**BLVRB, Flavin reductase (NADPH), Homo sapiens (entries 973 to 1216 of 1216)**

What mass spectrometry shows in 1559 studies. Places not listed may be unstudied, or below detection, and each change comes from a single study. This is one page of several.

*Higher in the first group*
human A549 lung carcinoma cells (lysate); actinomycin D + nutlin-3a vs untreated: 3x (n=3)
albumin-depleted amniotic fluid from pregnant women; about 31-33 weeks vs about 26 weeks of gestation: 1.5x (n=7)
blood plasma fractions of elderly patients after depletion of abundant proteins; activated platelet-rich plasma vs platelet-poor plasma: 6.8x (n=32)
large extracellular vesicles isolated from blood plasma of healthy adults; 7 days storage vs immediate processing, citrate tube: 19x (n=3)
serum of patients undergoing elective major surgery; end of surgery vs before surgery: 3.4x (n=20)
human bone marrow mesenchymal stem cells (hBMSCs) cultured on porous Ti-6Al-4V scaffolds for 24 h; TNT10 nanotube surface vs untreated titanium scaffold: 2x (n=3)
primary human brain microvascular endothelial cells; paraquat (100 µM, 24 h) vs untreated: 2x (n=3)
human BT474 breast cancer cells; 20 µM E2 vs untreated: 1.7x (n=4)
human BxPC-3 pancreatic ductal adenocarcinoma cells; RS-35d (20 µM, 24 h) vs DMSO vehicle: 1.8x (n=3)
human Calu-3 cells; SARS-CoV-2 infection (24 h) vs mock: 1.7x (n=3)
engineered cardiac microtissues from human embryonic stem cell-derived cardiomyocytes and fibroblasts; hESC-macrophage engraftment vs no macrophages, day 3: 5.4x (n=7)
engineered cardiac microtissues from human embryonic stem cell-derived cardiomyocytes and fibroblasts; hESC-macrophage engraftment vs no macrophages, day 14: 2.2x (n=9)
chronically stimulated human primary CD8+ T cells expanded in culture; TWS119 (7 µmol/L) vs DMSO: 2.2x (n=3)
human cerebral organoids derived from stem cells; day 70 vs day 0 of differentiation: 1.3x (n=4)
human cerebral organoids derived from stem cells; day 120 vs day 0 of differentiation: 1.7x (n=4)
cerebrospinal fluid from human donors; 0.01% blood spike-in vs no blood: 2.1x (n=4)
cerebrospinal fluid from human donors; 0.1% blood spike-in vs no blood: 18x (n=4)
cerebrospinal fluid from human donors; 1% blood spike-in vs no blood: 120x (n=4)
cerebrospinal fluid from human patients; subarachnoid hemorrhage vs control: 2.3x (n=4)
differentiated epithelial cells of human colon organoids grown in vitro vs stem cells of human colon organoids grown in vitro; differentiated cells vs stem cells: 2.1x (n=3)
goblet cells of human colon organoids grown in vitro vs stem cells of human colon organoids grown in vitro; goblet cells vs stem cells: 1.5x (n=3)
10-week cortical organoids differentiated from human induced pluripotent stem cells vs human induced pluripotent stem cells (UCLiOO017-A-1 line); cortical organoids (IDMA medium) vs undifferentiated iPSCs: 2.9x (n=3)
10-week cortical organoids differentiated from human induced pluripotent stem cells vs human induced pluripotent stem cells (UCLiOO017-A-1 line); cortical organoids (BrainPhys medium) vs undifferentiated iPSCs: 4.1x (n=3)
cultured human cells; covalent PIN1 inhibitor CL41 vs DMSO: 1.8x (n=2)
cultured human cells; covalent PIN1 inhibitor CL71 vs DMSO: 1.6x (n=2)
cultured human cells; covalent PIN1 inhibitor CL74 vs DMSO: 1.5x (n=2)
human Daoy medulloblastoma cells; LIN28B siRNA vs non-targeting control siRNA: 1.8x (n=3)
human neocortex-derived neuroepithelial stem cell cultures; 60 days of differentiation vs undifferentiated stem cells: 3.2x (n=3)
human neocortex-derived neuroepithelial stem cell cultures; 90 days of differentiation vs undifferentiated stem cells: 5.4x (n=3)
human neocortex-derived neuroepithelial stem cell cultures; 120 days of differentiation vs undifferentiated stem cells: 2.2x (n=2)
adipocytes differentiated in culture from stromal vascular fraction cells of human subcutaneous adipose tissue; rosiglitazone vs solvent control: 1.9x (n=7)
FACS-sorted erythroid cells from in vitro differentiation of human CD34+ hematopoietic stem and progenitor cells; polychromatophilic stage vs late basophilic stage: 1.6x (n=4)
FACS-sorted erythroid cells from in vitro differentiation of human CD34+ hematopoietic stem and progenitor cells; orthochromatic stage vs polychromatophilic stage: 1.6x (n=4)
patient-derived GNS166 glioma stem cells; 5 µM DDI199 (48 h) vs untreated: 4.3x (n=3)
patient-derived GNS166 glioma stem cells cultured as adherent neural stem cell cultures; 5 µM FRB44 vs untreated: 1.9x (n=4)
patient-derived GNS166 glioma stem cells cultured as adherent neural stem cell cultures; 5 µM FRB56 vs untreated: 1.9x (n=4)
human GSC456 glioblastoma stem cells; YRDC knockdown vs control knockdown, both in high threonine medium: 1.4x (n=4)
culture medium of human HaCaT keratinocytes; V8 protease (24 h) vs vehicle control: 2.1x (n=5)
human HCC827 lung adenocarcinoma cells; gefitinib-resistant HCC827/GR vs parental HCC827: 1.8x (n=3)
human HCT116 colorectal carcinoma cells; auranofin vs untreated control: 1.8x (n=3)
human HCT116 cells with auxin-inducible degron-tagged UPF1; auxin-induced UPF1 depletion (18 h) vs DMSO: 1.6x (n=5)
human HCT116 cells with auxin-inducible degron-tagged UPF1; auxin-induced UPF1 depletion (24 h) vs DMSO: 2x (n=4)
human HEK293T cells; OX40L overexpression vs wild type: 1.6x (n=4)
human HEK293T cells; chronic heat stress 39 °C for 4 days vs 37 °C, Hsp90α knockout: 1.8x (n=3)
human HEK293T cells; chronic heat stress 39 °C for 4 days vs 37 °C, Hsp90β knockout: 1.7x (n=3)
human HEK293T cells; DMAC1 knockout vs wild type: 1.5x (n=3)
human HEK293T cells; MG132 vs DMSO in cysteine-free medium: 1.5x (n=4)
CD34-positive hematopoietic stem cells from mobilized peripheral blood of healthy donors, expanded in vitro; 14 days on 2D polystyrene vs day 0: 1.8x (n=4)
human hematopoietic stem cells cultured ex vivo; day 11 vs day 7 of culture: 1.8x (n=4)
culture medium of differentiated human HepaRG cells; 10 µM tebufenpyrad (24 h) vs DMSO solvent control: 1.9x (n=3)
human induced pluripotent stem cells undergoing hepatogenic differentiation; day 12 of HC3X differentiation vs day 0 undifferentiated: 3.4x (n=4)
human induced pluripotent stem cells undergoing hepatogenic differentiation; day 20 of HC3X differentiation vs day 0 undifferentiated: 4.9x (n=4)
hepatic progenitor cells (day 9 of differentiation) derived from human embryonic stem cells; HNF4A DNA-binding domain deletion vs wild type, at day 9: 1.7x (n=4)
hepatic progenitor cells (day 9 of differentiation) derived from human embryonic stem cells; HNF4A SUMO consensus motif mutant (K365R, D367A) vs wild type, at day 9: 1.8x (n=4)
immature hepatocytes (day 16 of differentiation) derived from human embryonic stem cells; HNF4A DNA-binding domain deletion vs wild type, at day 16: 2x (n=4)
human HL-60 acute myeloid leukemia cells; venetoclax-azacitidine resistant subline vs parental: 2.5x (n=4)
human HL-60 clone 15 cells; sodium butyrate (0.5 mM, 5 days) vs undifferentiated: 2.2x (n=4)
human HL-60 clone 15 cells; sodium butyrate plus IL-5 (5 days) vs undifferentiated: 1.9x (n=4)
secreted proteins in serum-free conditioned medium of human HS-5 bone marrow stromal cells; LYN knockout vs wild type: 2.8x (n=3)
human HT-1080 fibrosarcoma cells; miR-940 overexpression vs control pre-miR transfection: 1.6x (n=4)
human HT-1080 fibrosarcoma cells; RSL3 vs vehicle (DMSO): 1.3x (n=3)
human HT-1080 cells; PSTK knockout vs wild type: 1.9x (n=5)
human HT-1080 cells; PSTK knockout vs wild type, both treated with BSO: 1.8x (n=5)
human HT29 colorectal cancer cells; PHD2 and GSTP1 double knockout vs control: 3.1x (n=3)
human Huh7 hepatoma cells; SARS-CoV infection (48 h) vs mock: 1.4x (n=3)
human Huh7 cells; 10 µM DUBTAC A1 (48 h) vs DMSO: 1.7x (n=3)
human Huh7.5 hepatoma cells transduced with lentivirus; dengue virus 2 infection vs mock, in empty-vector control cells: 1.9x (n=5)
human imBMEP-A immortalized bone marrow erythroid progenitor cells; day 7 vs day 0 of differentiation: 2x (n=8)
NP-40-insoluble fraction of human IMR90 lung fibroblasts; replicative senescent vs proliferative: 1.6x (n=4)
proliferative early-passage human IMR90 lung fibroblasts; Inflachromene (5 days) vs untreated: 2.3x (n=3)
proliferative early-passage human IMR90 lung fibroblasts; serum starvation (0.01% FBS, 1 day) vs complete medium: 1.5x (n=3)
induced hepatocytes differentiated from human iPSCs in culture vs human induced pluripotent stem cells; induced hepatocytes vs iPSCs, both control: 2.1x (n=5)
human iPSC-derived cells carrying doxycycline-inducible NGN2, cultured feeder-free; day 7 of neuronal induction vs undifferentiated iPSCs: 3.3x (n=3)
human iPSC-derived cells carrying doxycycline-inducible NGN2, cultured feeder-free; day 14 of neuronal induction vs undifferentiated iPSCs: 2.7x (n=3)
infrarenal abdominal aorta tissue from human adults; aneurysm tissue without thrombus vs control aorta: 3.3x (n=5)
decellularized extracellular matrix deposited by iPSC-derived cardiac fibroblasts; pro-fibrotic conditions (no bFGF, higher seeding density) vs control (bFGF): 2.5x (n=3)
human iPSC-derived cardiomyocytes; day 60 vs day 5 of maturation, wild type: 6.5x (n=3)
human iPSC-derived cardiomyocytes; day 60 vs day 5 of maturation, cTnC D65A mutant: 2.1x (n=3)
human induced pluripotent stem cells differentiated into keratinocytes in culture; day 17 of differentiation vs day 0: 2.3x (n=5)
human Ff-I01 iPSCs differentiated into hepatocyte-like cells in 2D culture; day 4 of differentiation vs day 0 iPSCs: 1.7x (n=2)
human Ff-I01 iPSCs differentiated into hepatocyte-like cells in 2D culture; day 21 of differentiation vs day 0 iPSCs: 1.7x (n=3)
human jejunal enteroids derived from adult stem cells; basal-out suspension culture vs Matrigel culture, both in differentiation medium for 6 days: 1.7x (n=4)
human jejunal enteroids derived from adult stem cells; apical-out suspension culture vs Matrigel culture, both in differentiation medium for 6 days: 2.1x (n=4)
lysosomes isolated by Lyso-IP from human K562 CRISPRi cells (total lysosomal extract); ATP6V1E1 knockdown vs non-targeting control: 1.6x (n=3)
kidney organoids differentiated from human induced pluripotent stem cells; day 34 vs day 22 of differentiation: 1.7x (n=3)
immortalized human KM155C25 skeletal muscle satellite cells; differentiation day 4 (96 h) vs proliferating myoblasts (day -1): 1.4x (n=3)
left ventricular myocardial tissue of human adults; aortic valve stenosis vs mitral valve regurgitation: 1.9x (n=17)
fresh-frozen tumour tissue from patients with liver or bile duct cancers; hepatocellular carcinoma vs intrahepatic cholangiocarcinoma on normal liver: 2.4x (n=6)
human LNCaP prostate cancer cells vs human RWPE-1 benign prostate epithelial cells; LNCaP prostate cancer cells vs benign RWPE-1 cells, both in MEM: 2.1x (n=3)
human LNCaP cells grown in charcoal-stripped serum medium; 10 nM R1881 vs ethanol vehicle: 1.7x (n=3)
human MDA-MB-231 breast cancer cells; palbociclib (7 days) vs DMSO, in serum-containing medium: 1.7x (n=2)
human MDA-MB-231 breast cancer cells; palbociclib (7 days) vs DMSO, serum-free medium for the last 24 h: 1.6x (n=3)
human MDA-MB-231 breast cancer cells vs human MCF-10A breast epithelial cells; MDA-MB-231 triple-negative breast cancer cells vs non-tumorigenic MCF-10A cells: 1.6x (n=9)
human MDA-MB-231 triple-negative breast cancer cells; radioresistant vs parental (radiosensitive): 3.2x (n=3)
WHO grade I meningioma tumour tissue from patients; formalin-fixed paraffin-embedded vs fresh frozen preservation: 1.5x (n=8)
human MOLM-14 acute myeloid leukemia cells; 100 nM crenolanib vs DMSO control: 1.3x (n=3)
primary human monocyte-derived macrophages differentiated in vitro from blood CD14+ monocytes; M2a (M-CSF, then IL-4 and IL-13) vs M1 (GM-CSF, then LPS and IFN-γ): 5.5x (n=4)
primary human monocyte-derived macrophages differentiated in vitro from blood CD14+ monocytes; M2c (M-CSF, then IL-10) vs M1 (GM-CSF, then LPS and IFN-γ): 4.7x (n=4)
human NCI-H510 small cell lung cancer cells with doxycycline-inducible ONECUT2; ONECUT2 induction with doxycycline vs uninduced: 1.9x (n=4)
hSYN1::dTomato-positive cells FACS-sorted from telencephalic organoids grown from human H9 dual reporter stem cells; day 120 vs day 40 in hSYN1::dTomato+ neurons: 1.5x (n=3)
human OV231 ovarian cancer cells; wheldone (1 µM, 24 h) vs DMSO: 1.7x (n=3)
human PANC-1 pancreatic cancer cells; RMC-7977 (168 h) vs DMSO: 1.6x (n=3)
pancreatic cells differentiated in vitro from human embryonic stem cell line HUES8; day 59 duct-like organoids vs day 13 pancreatic progenitors: 3.9x (n=3)
human RD embryonal rhabdomyosarcoma cells; STAU1 knockdown vs control: 1.6x (n=3)
human ReNcell neural stem cells differentiated into neurons; day 3 vs day 0 of neuronal induction, 2D culture: 1.9x (n=2)
human ReNcell neural stem cells differentiated into neurons; day 8 vs day 0 of neuronal induction, 2D culture: 3.5x (n=2)
human ReNcell neural stem cells differentiated into neurons; day 18 vs day 0 of neuronal induction, 2D culture: 6.2x (n=2)
human ReNcell neural stem cells differentiated into neurons; day 3 vs day 0 of neuronal induction, 3D culture: 2.1x (n=2); this study has 2 more such comparisons
human RPTEC/TERT1 renal proximal tubular epithelial cells; FLCN knockout vs FLCN wild-type: 3.3x (n=3)
human SEM B-cell acute lymphoblastic leukemia cells carrying an auxin-inducible degron on CTCF; CTCF degradation by IAA (48 h) vs untreated: 1.3x (n=3)
human SH-SY5Y neuroblastoma cells; differentiated vs undifferentiated, wild type: 1.5x (n=3)
human SH-SY5Y neuroblastoma cells; FT671 vs DMSO, undifferentiated: 5.3x (n=3)
human SH-SY5Y neuroblastoma cells; retinoic acid in 10% FBS for 6 days vs undifferentiated: 2.9x (n=3)
human SH-SY5Y neuroblastoma cells; retinoic acid then retinoic acid plus TPA in 10% FBS for 6 days vs undifferentiated: 4.3x (n=3)
human SH-SY5Y neuroblastoma cells; retinoic acid in 3% FBS for 6 days vs undifferentiated: 3.1x (n=3)
human SH-SY5Y neuroblastoma cells; retinoic acid then retinoic acid plus TPA in 3% FBS for 6 days vs undifferentiated: 4.2x (n=3)
human SH-SY5Y neuroblastoma cells; differentiation for 10 days vs undifferentiated, wild type: 4x (n=3)
full-thickness skin biopsies from leg wounds of healthy older adults; 2 days after wounding vs 1 day after wounding: 1.7x (n=14)
full-thickness skin biopsies from leg wounds of healthy older adults; 7 days after wounding vs 1 day after wounding: 1.8x (n=14)
postoperative abdominal drain fluid from patients after pancreatic surgery; postoperative leakage vs no leakage, day 1 after surgery: 2.2x (n=14)
human SW1222 colorectal cancer cells; hypoxia vs normoxia, both at pH 6.4: 1.6x (n=3)
laser-microdissected grey matter of temporal cortex from human post-mortem brain; semantic dementia vs non-demented controls: 2.3x (n=22)
post-mortem middle temporal lobe grey matter from human donors; early-onset Alzheimer's disease vs age-matched cognitively unimpaired younger controls: 2.4x (n=11)
post-mortem middle temporal lobe grey matter from human donors; late-onset Alzheimer's disease vs age-matched cognitively unimpaired older controls: 1.9x (n=31)
culture supernatant of human THP-1 cells; TNF plus cycloheximide (4 h) vs before treatment: 1.7x (n=4)
PMA-differentiated human THP-1 macrophages vs human THP-1 cells; PMA-differentiated M0 macrophages vs undifferentiated THP-1 monocytes: 4.1x (n=3)
human U251 glioblastoma cells under continuous temozolomide treatment; temozolomide for 3 days vs untreated: 1.8x (n=5)
human U251 glioblastoma cells under continuous temozolomide treatment; temozolomide for 6 days vs untreated: 1.6x (n=5)
urine of people in living kidney transplantation; recipients 4 weeks after transplantation vs donors before transplantation: 2.5x (n=23)
tissue-engineered human veins; reconditioning with whole blood vs decellularized: 3.6x (n=15)

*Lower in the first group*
human 22Rv1 prostate cancer cells vs human RWPE-1 benign prostate epithelial cells; 22Rv1 prostate cancer cells vs benign RWPE-1 cells, both in MEM: 2.1x (n=3)
human 22Rv1 prostate cancer cells expressing CRISPRi; PTGES3 CRISPRi knockdown vs control sgRNA: 1.5x (n=3)
human A1847 ovarian cancer cells; thalidomide-degrader-resistant vs parental: 1.8x (n=4)
adrenal gland tissue from children; adrenocortical tumour vs normal adrenal tissue: 2.2x (n=32)
primary B cells isolated from human peripheral blood and cultured; EBV infection (2 days) vs uninfected: 1.5x (n=3)
sorted CD14++CD16- classical blood monocytes of adults; ARDS vs healthy control: 3x (n=4)
human bone marrow-derived mesenchymal stromal cells expanded in culture; adipogenic differentiation (14 days) vs undifferentiated: 2.3x (n=5)
human bone marrow reticulocytes vs human circulating reticulocytes isolated from peripheral blood; bone marrow (immature) reticulocytes vs circulating reticulocytes: 3.1x (n=4)
surgically resected breast tissue from patients with triple-negative breast cancer; triple-negative breast tumor vs matched adjacent non-tumor tissue: 2.2x (n=9)
human Caki-1 clear cell renal carcinoma cells; ERRα shRNA knockdown vs control shRNA: 2.8x (n=3)
primary chronic lymphocytic leukemia B cells from peripheral blood of patients, cultured ex vivo; 96 h after BCR stimulation vs before stimulation: 1.6x (n=6)
formalin-fixed paraffin-embedded tissue from colorectal cancer patients; primary colorectal cancer tumour vs normal colon tissue: 1.8x (n=16)
colon tissue from colorectal cancer patients; colorectal cancer tumor vs adjacent normal tissue: 1.6x (n=45)
colorectal carcinoma tissue vs colorectal adenoma tissue; colorectal cancer vs adenoma: 1.6x (n=30)
colorectal adenocarcinoma tissue of colorectal cancer patients vs colonic mucosa of colorectal cancer patients; colorectal adenocarcinoma vs matched benign colonic mucosa: 2x (n=15)
cultured human cancer cells carrying mutant p53 R273H; p62 knockdown vs control shRNA: 1.5x (n=2)
cultured human cells; FBL knockdown vs scrambled control, 96 h: 1.3x (n=3)
conditioned medium of human H1299 leader subpopulation cells vs conditioned medium of human H1299 follower subpopulation cells; leader vs follower subpopulation: 2.4x (n=4)
human HEK293T cells; cPDS vs untreated: 1.5x (n=5)
H9 human embryonic stem cells differentiating into induced neurons by NGN2 induction; day 1 vs day 0 of neuronal differentiation: 1.3x (n=2)
H9 human embryonic stem cells differentiating into induced neurons by NGN2 induction; day 2 vs day 0 of neuronal differentiation: 1.3x (n=2)
human iPSC-derived NGN2-induced glial-free excitatory neurons (igNeurons) differentiated from iPSCs; 9 days of differentiation vs undifferentiated iPSCs: 1.7x (n=3)
human H9 embryonic stem cell-derived induced neurons at day 12 of differentiation; FAM134C-GFP rescue vs double knockout without rescue: 1.4x (n=3)
human induced pluripotent stem cells 201B7 vs human dermal fibroblasts HDF1388 in culture; iPSC 201B7 vs parental dermal fibroblasts: 2.5x (n=3)
human KOLF2.1J iPSCs differentiated into neurons in culture; day 10 of neuronal differentiation vs undifferentiated iPSCs: 1.6x (n=5)
human KOLF2.1J iPSCs differentiated into neurons in culture; day 21 of neuronal differentiation vs undifferentiated iPSCs: 1.9x (n=5)
human NGN3-inducible iPSC-derived neurons (NGN3m line) differentiated in culture; day 5 vs day 0 of doxycycline-induced NGN3 differentiation: 1.6x (n=3)
human NGN3-inducible iPSC-derived neurons (NGN3m line) differentiated in culture; day 5 vs day 3 of doxycycline-induced NGN3 differentiation: 1.5x (n=3)
human Ff-I01 iPSCs differentiated into hepatocyte-like cells in 2D culture; day 11 of differentiation vs day 0 iPSCs: 1.7x (n=3)
human Ff-I01 iPSCs differentiated into hepatocyte-like cells in 2D culture; day 13 of differentiation vs day 0 iPSCs: 1.7x (n=3)
human Ff-I01 iPSCs differentiated into hepatocyte-like cells in 2D culture; day 17 of differentiation vs day 0 iPSCs: 1.5x (n=2)
human K029A melanoma cells; chronic BRAF-inhibitor resistant vs parental, both DMSO-treated: 4.4x (n=3)
liver tissue from patients with hepatocellular carcinoma; hepatocellular carcinoma tumor vs adjacent non-tumor tissue: 2.5x (n=124)
liver tissue of hepatocellular carcinoma patients; hepatocellular carcinoma tumor vs matched adjacent non-tumor tissue: 2x (n=8)
formalin-fixed paraffin-embedded liver tissue from patients with hepatocellular carcinoma; lymphocyte-rich hepatocellular carcinoma vs adjacent normal tissue: 1.9x (n=13)
immune cell-depleted cell pellets (tumor, hepatocyte and stromal cells) from liver tissue of patients with hepatocellular carcinoma; hepatocellular carcinoma tumor vs adjacent non-tumorous liver: 1.7x (n=29)
RIPA-soluble protein fraction of human liver tissue; severe alcohol-related hepatitis vs healthy liver: 2.7x (n=11)
RIPA-soluble protein fraction of human liver tissue; alcohol-related cirrhosis vs healthy liver: 1.5x (n=11)
RIPA-soluble protein fraction of human liver tissue; severe alcohol-related hepatitis vs alcohol-related cirrhosis: 1.7x (n=12)
RIPA-insoluble protein fraction of human liver tissue; severe alcohol-related hepatitis vs healthy liver: 2.9x (n=11)
surgically resected lung tissue from lung adenocarcinoma patients; lung adenocarcinoma vs matched adjacent normal lung: 3x (n=22)
lung tissue of non-small cell lung cancer patients; lung tumor vs normal tumor-adjacent tissue: 2x (n=25)
early-stage non-small cell lung cancer tumours; large cell neuroendocrine carcinoma vs adenocarcinoma: 1.3x (n=10)
human MCF-7 breast cancer cells FACS-sorted from 3D spheroids; co-culture with neural progenitor cells vs spheroids alone: 1.3x (n=4)
human MKL-1 Merkel cell carcinoma cells; TA shRNA knockdown vs wild type (10 days): 1.7x (n=3)
in vitro polarized macrophages derived from blood monocytes of healthy donors; M1 polarization (LPS + IFN-gamma) vs M2 polarization (IL-4 + IL-13): 3.7x (n=3)
monocyte-derived myeloid cells from healthy human blood donors; CAF-induced MDSC vs immature dendritic cells: 2.7x (n=3)
human PaTu-8902 pancreatic cancer cells; 500 nM brequinar (7 days) vs DMSO: 1.3x (n=3)
erythrocyte membrane vesicles extruded from ghosts of human donor erythrocytes; blood frozen at -80 °C for 21 days vs fresh, extruded vesicles: 2.2x (n=3)
human induced pluripotent stem cell-derived retinal pigment epithelium monolayers; 48 h after enzymatic dissociation vs undissociated monolayer: 1.4x (n=3)
human RPE1 cells arrested in G1 with palbociclib; palbociclib alone (enlarged) vs palbociclib plus Torin1 for 6 days: 1.6x (n=3)
human RPE1 cells arrested in G1 with palbociclib; enlarged cells vs contact-inhibited cells, both in palbociclib for 6 days: 1.4x (n=3)
saliva of adults with stage III grade C periodontitis; 1 month after non-surgical periodontal treatment vs before treatment: 2x (n=10)
skin biopsies of human volunteers and psoriasis patients; lesional vs normally looking skin of psoriasis patients: 2.5x (n=5)
human SNU475 hepatocarcinoma cells; PRDX6 knockout vs wild type: 1.5x (n=4)
formalin-fixed paraffin-embedded soft tissue sarcoma tumours from patients; leiomyosarcoma vs undifferentiated pleomorphic sarcoma: 1.7x (n=10)
human pluripotent stem cells differentiating into cerebral organoids; 4 days vs 0 min of differentiation: 1.5x (n=4)
human pluripotent stem cells differentiating into cerebral organoids; 8 days vs 0 min of differentiation: 1.4x (n=4)
formalin-fixed paraffin-embedded testis biopsies from men with azoospermia; Sertoli cell only syndrome vs obstructive azoospermia with normal spermatogenesis: 4.3x (n=9)
human THP-1 cells; Semliki Forest virus infection vs mock: 1.5x (n=4)
culture supernatant of human THP-1 cells; TNF plus cycloheximide (24 h) vs before treatment: 2.7x (n=4)
human TIG-3 diploid fibroblasts and derived cell lines; c-Myc expression vs immortalized TS cells: 2.6x (n=4)
human UM-Chor1 chordoma cells expressing Cas9; TBXT-inhibiting DARPin D4 vs control DARPin E3_5, both with non-targeting sgRNA: 1.5x (n=3)
decalcified lumbar vertebral cancellous bone from human cadavers; osteoblastic vs osteolytic prostate cancer bone metastasis: 1.6x (n=14)

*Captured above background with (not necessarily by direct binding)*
anti-HA pull-downs from human A549 cells expressing HA-tagged viral proteins; HA-SARS-CoV-2 ORF3 pull-down vs control pull-down: 4x (n=4)
APEX2 proximity-labelling streptavidin pull-downs from human HEK293 Flp-In T-REx cells; APEX2-ULK1 vs APEX2 alone, both with FIP200 siRNA: 2.9x (n=3)
anti-Flag pull-downs from human HEK293T cells; Flag-p62 pull-down vs empty vector pull-down: quantified only in Flag-p62 (n=3)
streptavidin pull-downs of biotinylated proteins from human HEK293 T-REx cells expressing miniTurboID-V5; PRICKLE3 miniTurboID vs miniTurboID alone: 3.3x (n=5)
streptavidin pull-downs of cell-surface proximity-labelled human MEL562 melanoma cells; TLR7 probe vs IgG control: 47x (n=3)

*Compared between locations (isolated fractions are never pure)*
Homo sapiens; embryonal carcinoma cells vs foreskin fibroblasts: 2.2x lower (n=3)
guanidine-HCl extracts of thoracic aortic aneurysm tissue from patients; anion exchange late peak vs protein extract: 8.3x lower (n=4)
guanidine-HCl extracts of thoracic aortic aneurysm tissue from patients; anion exchange early peak vs protein extract: 5.6x lower (n=3)
guanidine-HCl extracts of thoracic aortic aneurysm tissue from patients; heparin cation exchange peak vs protein extract: 5.3x lower (n=4)
Homo sapiens ascites; EV-rich SEC fraction vs bulk protein SEC fraction: 49x higher (n=12)
archival FFPE triple-negative breast cancer tissue, laser-microdissected cellular neighborhoods; immune-enriched vs tumor-enriched cellular neighborhood: 7.3x higher (n=4)
Homo sapiens CD4+ T cells; nucleus vs cytosol, resting cells: 4x lower (n=3)
Homo sapiens CD4+ T cells; membrane/organelle fraction vs cytosol, resting cells: 3.4x lower (n=3)
Homo sapiens; artery vs adjacent parenchyma, non-demented control: quantified only in Control artery (n=4)
cortical brain tissue of healthy adult humans; isolated cerebral vessels vs bulk cortical tissue: 6.6x lower (n=4)
Homo sapiens cultured cells; nucleus vs cytoplasm in mock-infected cells: 6.5x lower (n=4)
conditioned medium of human DiFi colorectal cancer cells; supermeres vs extracellular vesicle pellet, 3D culture: quantified only in Supermere 3D (n=3)
Homo sapiens; embryonic stem cells vs foreskin fibroblasts: 1.8x lower (n=3)
laser-capture microdissected formalin-fixed lung tissue from humans; epithelium overlying fibroblastic foci vs IPF alveoli: 1.7x lower (n=11)
laser-capture microdissected formalin-fixed lung tissue from humans; fibroblastic foci vs IPF alveoli: 5.4x lower (n=12)
Homo sapiens; fibroblasts vs iPSCs: 2.2x higher (n=3)
Homo sapiens; foreskin fibroblasts vs H9 embryonic stem cells: 1.6x higher (n=3)
Homo sapiens foreskin fibroblasts; nuclear vs cytoplasmic fraction, mock-infected: 5.3x lower (n=3)
Homo sapiens; tumor cell regions vs cancer-associated fibroblast regions: 1.6x lower (n=3)
Homo sapiens; immortalized HCMEC/D3 cells vs primary HBMVEC: 1.8x lower (n=3)
Homo sapiens; HCT116 vs HCT15 cells, both with BSA vehicle: 2.3x higher (n=6)
Homo sapiens HEK293F cells; nuclear fraction vs cytoplasmic fraction: 9.9x lower (n=4)
Homo sapiens; hepatic stellate cells vs hepatocytes: 12x lower (n=3)
Homo sapiens; HepG2 cells vs PH5CH hepatocytes: 1.6x higher (n=3)
Homo sapiens; HLE cells vs PH5CH hepatocytes: 3x higher (n=3)
Homo sapiens; Huh-7 Lunet hepatoma cells vs HEK293 cells: 2.7x higher (n=4)
Homo sapiens; HUVECs vs iPSCs: 3.2x higher (n=3)
Homo sapiens; KURAMOCHI vs OVSAHO cells: 7.6x higher (n=6)
Homo sapiens; KURAMOCHI vs NIHOVCAR3 cells: 7x higher (n=6)
Homo sapiens; KURAMOCHI vs CAOV3 cells: 1.5x lower (n=6)
sorted cells of the IDH1-mutant astrocytoma-derived line LGG275 after growth factor withdrawal; CD44-negative GLAST-negative oligodendrocyte-like cells vs CD44-positive GLAST-positive astrocyte-like cells: 1.8x lower (n=3)
Homo sapiens; liver sinusoidal endothelial cells vs hepatocytes: 9.4x lower (n=3)
Homo sapiens; low-density vs normal-density neutrophils, both after surgery: 2.5x higher (n=4)
Homo sapiens; MCF-7 vs HEK293 cells: 8.9x higher (n=3)
Homo sapiens; monocytes vs CD8+ T cells: 16x higher (n=4)
human neural stem cells; nucleus vs whole cell input: 3.4x lower (n=4)
human neural stem cells; nucleus vs cytosol: 4.6x lower (n=4)
Homo sapiens; islets vs exocrine tissue, non-pregnant: 2.2x lower (n=6)
Homo sapiens; PC3 vs 22RV1 cells, both vehicle controls in full medium: 1.7x lower (n=2)
Homo sapiens; red blood cells vs dermal interstitial fluid: 33x higher (n=5)
Homo sapiens; RKO cells vs iPSCs: 1.9x higher (n=3)
Homo sapiens; fibroblast-like synoviocytes vs mesenchymal stromal cells: 2x higher (n=5)
Homo sapiens; visceral vs subcutaneous adipose tissue: 1.9x lower (n=32)

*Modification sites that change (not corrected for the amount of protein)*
S82 phosphorylation (P30043): FACS-sorted erythroid cells from in vitro differentiation of human CD34+ hematopoietic stem and progenitor cells; orthochromatic stage vs polychromatophilic stage: 2.5x higher (n=4)
S82 phosphorylation (P30043): human MM.1S multiple myeloma cells; 18 nM carfilzomib (24 h) vs DMSO: 14x higher (n=3)